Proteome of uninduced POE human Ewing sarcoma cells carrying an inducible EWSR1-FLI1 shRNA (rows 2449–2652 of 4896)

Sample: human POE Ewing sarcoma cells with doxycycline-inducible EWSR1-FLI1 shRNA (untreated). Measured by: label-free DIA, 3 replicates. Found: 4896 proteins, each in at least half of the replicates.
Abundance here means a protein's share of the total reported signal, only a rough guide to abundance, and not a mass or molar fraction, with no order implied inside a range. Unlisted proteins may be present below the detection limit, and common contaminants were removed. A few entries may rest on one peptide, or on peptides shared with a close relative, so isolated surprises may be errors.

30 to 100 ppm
ABI1 (Abl interactor 1) [Q8IZP0]; ADAM17 (Disintegrin and metalloproteinase domain-containing protein 17) [P78536]; ADCK2 (Uncharacterized aarF domain-containing protein kinase 2) [Q7Z695]; ADPGK (ADP-dependent glucokinase) [Q9BRR6]; AK5 (Adenylate kinase isoenzyme 5) [Q9Y6K8]; ALG1 (Chitobiosyldiphosphodolichol beta-mannosyltransferase) [Q9BT22]; APEH (Acylamino-acid-releasing enzyme) [P13798]; APPL1 (DCC-interacting protein 13-alpha) [Q9UKG1]; ARF6 (ADP-ribosylation factor 6) [P62330]; ARL8A (ADP-ribosylation factor-like protein 8A) [Q96BM9]; ARMT1 (Damage-control phosphatase ARMT1) [Q9H993]; ATP2A3 (Sarcoplasmic/endoplasmic reticulum calcium ATPase 3) [Q93084]; BCAT2 (Branched-chain-amino-acid aminotransferase, mitochondrial) [O15382]; C11orf54 (Ester hydrolase C11orf54) [Q9H0W9]; C9orf78 (Splicing factor C9orf78) [Q9NZ63]; CAMSAP1 (Calmodulin-regulated spectrin-associated protein 1) [Q5T5Y3]; CASC3 (Protein CASC3) [O15234]; CBR4 (3-oxoacyl-[acyl-carrier-protein] reductase) [Q8N4T8]; CCDC22 (Coiled-coil domain-containing protein 22) [O60826]; CCDC43 (Coiled-coil domain-containing protein 43) [Q96MW1]; CCDC86 (Coiled-coil domain-containing protein 86) [Q9H6F5]; CCNT1 (Cyclin-T1) [O60563].
CDKN2AIP (CDKN2A-interacting protein) [Q9NXV6]; CENPF (Centromere protein F) [P49454]; CEP131 (Centrosomal protein of 131 kDa) [Q9UPN4]; CHMP4A (Charged multivesicular body protein 4a) [Q9BY43]; CHPF (Chondroitin sulfate synthase 2) [Q8IZ52]; CISD2 (CDGSH iron-sulfur domain-containing protein 2) [Q8N5K1]; CLASP2 (CLIP-associating protein 2) [O75122]; CLNS1A (Methylosome subunit pICln) [P54105]; CLPB (Mitochondrial disaggregase) [Q9H078]; CMTR1 (Cap-specific mRNA (nucleoside-2'-O-)-methyltransferase 1) [Q8N1G2]; COG7 (Conserved oligomeric Golgi complex subunit 7) [P83436]; CPNE3 (Copine-3) [O75131]; CPVL (Probable serine carboxypeptidase CPVL) [Q9H3G5]; CROCC (Rootletin) [Q5TZA2]; DCAF7 (DDB1- and CUL4-associated factor 7) [P61962]; DDX24 (ATP-dependent RNA helicase DDX24) [Q9GZR7]; DNPH1 (5-hydroxymethyl-dUMP N-hydrolase) [O43598]; DNTTIP2 (Deoxynucleotidyltransferase terminal-interacting protein 2) [Q5QJE6]; DPP9 (Dipeptidyl peptidase 9) [Q86TI2]; DRAP1 (Dr1-associated corepressor) [Q14919]; DUSP3 (Dual specificity protein phosphatase 3) [P51452]; ECSIT (Evolutionarily conserved signaling intermediate in Toll pathway, mitochondrial) [Q9BQ95].
EFNB1 (Ephrin-B1) [P98172]; EIF2B2 (Translation initiation factor eIF2B subunit beta) [P49770]; ELMOD2 (ELMO domain-containing protein 2) [Q8IZ81]; ELOB (Elongin-B) [Q15370]; EPHX1 (Epoxide hydrolase 1) [P07099]; ERLIN1 (Erlin-1) [O75477]; ESCO1 (N-acetyltransferase ESCO1) [Q5FWF5]; ESF1 (ESF1 homolog) [Q9H501]; FAM50A (Protein FAM50A) [Q14320]; FARP1 (FERM, ARHGEF and pleckstrin domain-containing protein 1) [Q9Y4F1]; FNTA (Protein farnesyltransferase/geranylgeranyltransferase type-1 subunit alpha) [P49354]; FUNDC2 (FUN14 domain-containing protein 2) [Q9BWH2]; GADD45GIP1 (Large ribosomal subunit protein mL64) [Q8TAE8]; GALE (UDP-glucose 4-epimerase) [Q14376]; GALNT1 (Polypeptide N-acetylgalactosaminyltransferase 1) [Q10472]; GBA1 (Lysosomal acid glucosylceramidase) [P04062]; GCLC (Glutamate--cysteine ligase catalytic subunit) [P48506]; GPSM1 (G-protein-signaling modulator 1) [Q86YR5]; GRB2 (Growth factor receptor-bound protein 2) [P62993]; GSPT2 (Eukaryotic peptide chain release factor GTP-binding subunit ERF3B) [Q8IYD1]; HARS2 (Histidine--tRNA ligase, mitochondrial) [P49590]; HAS1 (Hyaluronan synthase 1) [Q92839].
HK1 (Hexokinase-1) [P19367]; HS6ST2 (Heparan-sulfate 6-O-sulfotransferase 2) [Q96MM7]; HSPA6 (Heat shock 70 kDa protein 6) [P17066]; HTATSF1 (17S U2 SnRNP complex component HTATSF1) [O43719]; IGSF8 (Immunoglobulin superfamily member 8) [Q969P0]; INF2 (Inverted formin-2) [Q27J81]; INSR (Insulin receptor) [P06213]; IPO11 (Importin-11) [Q9UI26]; ITGA1 (Integrin alpha-1) [P56199]; ITPR3 (Inositol 1,4,5-trisphosphate-gated calcium channel ITPR3) [Q14573]; IWS1 (Protein IWS1 homolog) [Q96ST2]; JMJD6 (Bifunctional arginine demethylase and lysyl-hydroxylase JMJD6) [Q6NYC1]; KRI1 (Protein KRI1 homolog) [Q8N9T8]; LARP4B (La-related protein 4B) [Q92615]; LCP1 (Plastin-2) [P13796]; LEMD3 (Inner nuclear membrane protein Man1) [Q9Y2U8]; LIG3 (DNA ligase 3) [P49916]; MAP2K4 (Dual specificity mitogen-activated protein kinase kinase 4) [P45985]; MAPK14 (Mitogen-activated protein kinase 14) [Q16539]; MAST4 (Microtubule-associated serine/threonine-protein kinase 4) [O15021]; METTL16 (RNA N(6)-adenosine-methyltransferase METTL16) [Q86W50]; MGA (MAX gene-associated protein) [Q8IWI9].
MLH1 (DNA mismatch repair protein Mlh1) [P40692]; MORC2 (ATPase MORC2) [Q9Y6X9]; MRPL10 (Large ribosomal subunit protein uL10m) [Q7Z7H8]; MRPL12 (Large ribosomal subunit protein bL12m) [P52815]; MRPL17 (Large ribosomal subunit protein bL17m) [Q9NRX2]; MRPL40 (Large ribosomal subunit protein mL40) [Q9NQ50]; MRPL41 (Large ribosomal subunit protein mL41) [Q8IXM3]; MRPS23 (Small ribosomal subunit protein mS23) [Q9Y3D9]; MRPS5 (Small ribosomal subunit protein uS5m) [P82675]; MRPS7 (Small ribosomal subunit protein uS7m) [Q9Y2R9]; MRRF (Ribosome-recycling factor, mitochondrial) [Q96E11]; MTIF2 (Translation initiation factor IF-2, mitochondrial) [P46199]; MYH11 (Myosin-11) [P35749]; MYL6 (Myosin light polypeptide 6) [P60660]; NACC1 (Nucleus accumbens-associated protein 1) [Q96RE7]; NAPRT (Nicotinate phosphoribosyltransferase) [Q6XQN6]; NCAM2 (Neural cell adhesion molecule 2) [O15394]; NCBP3 (Nuclear cap-binding protein subunit 3) [Q53F19]; NCK1 (SH2/SH3 adapter protein NCK1) [P16333]; NDC1 (Nucleoporin NDC1) [Q9BTX1]; NDUFS8 (NADH dehydrogenase [ubiquinone] iron-sulfur protein 8, mitochondrial) [O00217]; NMD3 (60S ribosomal export protein NMD3) [Q96D46].
NOB1 (RNA-binding protein NOB1) [Q9ULX3]; NOL11 (Nucleolar protein 11) [Q9H8H0]; NOP53 (Ribosome biogenesis protein NOP53) [Q9NZM5]; NUBP1 (Cytosolic Fe-S cluster assembly factor NUBP1) [P53384]; NUDCD3 (NudC domain-containing protein 3) [Q8IVD9]; NUDT2 (Bis(5'-nucleosyl)-tetraphosphatase [asymmetrical]) [P50583]; NUDT3 (Diphosphoinositol polyphosphate phosphohydrolase 1) [O95989]; OGFR (Opioid growth factor receptor) [Q9NZT2]; OSBP2 (Oxysterol-binding protein 2) [Q969R2]; PAK1 (Serine/threonine-protein kinase PAK 1) [Q13153]; PALM2AKAP2 (PALM2-AKAP2 fusion protein) [Q9Y2D5]; PANK4 (4'-phosphopantetheine phosphatase) [Q9NVE7]; PBDC1 (Protein PBDC1) [Q9BVG4]; PBX2 (Pre-B-cell leukemia transcription factor 2) [P40425]; PDCD10 (Programmed cell death protein 10) [Q9BUL8]; PDE12 (2',5'-phosphodiesterase 12) [Q6L8Q7]; PECAM1 (Platelet endothelial cell adhesion molecule) [P16284]; PELO (Protein pelota homolog) [Q9BRX2]; PHF6 (PHD finger protein 6) [Q8IWS0]; PHLDB1 (Pleckstrin homology-like domain family B member 1) [Q86UU1]; PIK3CD (Phosphatidylinositol 4,5-bisphosphate 3-kinase catalytic subunit delta isoform) [O00329]; PIP4K2B (Phosphatidylinositol 5-phosphate 4-kinase type-2 beta) [P78356].
POLD3 (DNA polymerase delta subunit 3) [Q15054]; POLE3 (DNA polymerase epsilon subunit 3) [Q9NRF9]; PPP3R1 (Calcineurin subunit B type 1) [P63098]; PPP4R3A (Serine/threonine-protein phosphatase 4 regulatory subunit 3A) [Q6IN85]; PRKCI (Protein kinase C iota type) [P41743]; PRP4K (Serine/threonine-protein kinase PRP4 homolog) [Q13523]; PRPS2 (Ribose-phosphate pyrophosphokinase 2) [P11908]; PRPSAP1 (Phosphoribosyl pyrophosphate synthase-associated protein 1) [Q14558]; PSMG3 (Proteasome assembly chaperone 3) [Q9BT73]; PTGR1 (Prostaglandin reductase 1) [Q14914]; PTTG1IP (Pituitary tumor-transforming gene 1 protein-interacting protein) [P53801]; PUM3 (Pumilio homolog 3) [Q15397]; RAB13 (Ras-related protein Rab-13) [P51153]; RAB43 (Ras-related protein Rab-43) [Q86YS6]; RALA (Ras-related protein Ral-A) [P11233]; RANBP9 (Ran-binding protein 9) [Q96S59]; RBBP6 (E3 ubiquitin-protein ligase RBBP6) [Q7Z6E9]; RBM15 (RNA-binding protein 15) [Q96T37]; RBM34 (RNA-binding protein 34) [P42696]; RER1 (Protein RER1) [O15258]; RLIG1 (RNA ligase 1) [Q8N999]; RPL37 (Large ribosomal subunit protein eL37) [P61927].
RUFY1 (RUN and FYVE domain-containing protein 1) [Q96T51]; SAFB2 (Scaffold attachment factor B2) [Q14151]; SARS2 (Serine--tRNA ligase, mitochondrial) [Q9NP81]; SCRN1 (Secernin-1) [Q12765]; SDAD1 (Protein SDA1 homolog) [Q9NVU7]; SEC24B (Protein transport protein Sec24B) [O95487]; SLC38A2 (Sodium-coupled neutral amino acid symporter 2) [Q96QD8]; SMNDC1 (Survival of motor neuron-related-splicing factor 30) [O75940]; SMYD5 (Protein-lysine N-trimethyltransferase SMYD5) [Q6GMV2]; SPCS1 (Signal peptidase complex subunit 1) [Q9Y6A9]; SPIN1 (Spindlin-1) [Q9Y657]; SPR (Sepiapterin reductase) [P35270]; SWAP70 (Switch-associated protein 70) [Q9UH65]; SYT1 (Synaptotagmin-1) [P21579]; TAF5 (Transcription initiation factor TFIID subunit 5) [Q15542]; TBC1D23 (TBC1 domain family member 23) [Q9NUY8]; TBCC (Tubulin-specific chaperone C) [Q15814]; TBCE (Tubulin-specific chaperone E) [Q15813]; TBK1 (Serine/threonine-protein kinase TBK1) [Q9UHD2]; TFAM (Transcription factor A, mitochondrial) [Q00059]; TIPARP (Protein mono-ADP-ribosyltransferase TIPARP) [Q7Z3E1]; TMCO1 (Calcium load-activated calcium channel) [Q9UM00].
TMED7 (Transmembrane emp24 domain-containing protein 7) [Q9Y3B3]; TMEM97 (Sigma intracellular receptor 2) [Q5BJF2]; TMTC3 (Protein O-mannosyl-transferase TMTC3) [Q6ZXV5]; TNRC6A (Trinucleotide repeat-containing gene 6A protein) [Q8NDV7]; TNRC6B (Trinucleotide repeat-containing gene 6B protein) [Q9UPQ9]; TOP3B (DNA topoisomerase 3-beta-1) [O95985]; TOR1A (Torsin-1A) [O14656]; TP53BP2 (Apoptosis-stimulating of p53 protein 2) [Q13625]; TRIR (Telomerase RNA component interacting RNase) [Q9BQ61]; TSPYL5 (Testis-specific Y-encoded-like protein 5) [Q86VY4]; UBA5 (Ubiquitin-like modifier-activating enzyme 5) [Q9GZZ9]; UBE2C (Ubiquitin-conjugating enzyme E2 C) [O00762]; UBE2R2 (Ubiquitin-conjugating enzyme E2 R2) [Q712K3]; UBE4A (Ubiquitin conjugation factor E4 A) [Q14139]; UPF2 (Regulator of nonsense transcripts 2) [Q9HAU5]; UPF3B (Regulator of nonsense transcripts 3B) [Q9BZI7]; VAC14 (Protein VAC14 homolog) [Q08AM6]; VIL1 (Villin-1) [P09327]; VPS18 (Vacuolar protein sorting-associated protein 18 homolog) [Q9P253]; VPS26B (Vacuolar protein sorting-associated protein 26B) [Q4G0F5]; VPS33B (Vacuolar protein sorting-associated protein 33B) [Q9H267]; VPS4A (Vacuolar protein sorting-associated protein 4A) [Q9UN37].
VPS51 (Vacuolar protein sorting-associated protein 51 homolog) [Q9UID3]; WDR45 (WD repeat domain phosphoinositide-interacting protein 4) [Q9Y484]; YTHDF3 (YTH domain-containing family protein 3) [Q7Z739]; ZC3H14 (Zinc finger CCCH domain-containing protein 14) [Q6PJT7]; ZC3H18 (Zinc finger CCCH domain-containing protein 18) [Q86VM9]; ZCCHC3 (Zinc finger CCHC domain-containing protein 3) [Q9NUD5].